Title: Aedes aegypti 5575702 (Transmembrane 9 superfamily member) [Q16NC8]

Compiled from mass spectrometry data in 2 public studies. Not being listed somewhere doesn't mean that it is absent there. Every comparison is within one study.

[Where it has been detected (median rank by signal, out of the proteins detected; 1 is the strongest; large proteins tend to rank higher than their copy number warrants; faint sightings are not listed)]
Aag-2 cells (Aedes aegypti with Chikungunya virus): #640 of 1300 (1 study)
Aag-2 cells: #860 of 1400 (1 study)
testis (Aedes aegypti with Wolbachia pipientis): #1300 of 2400 (1 study)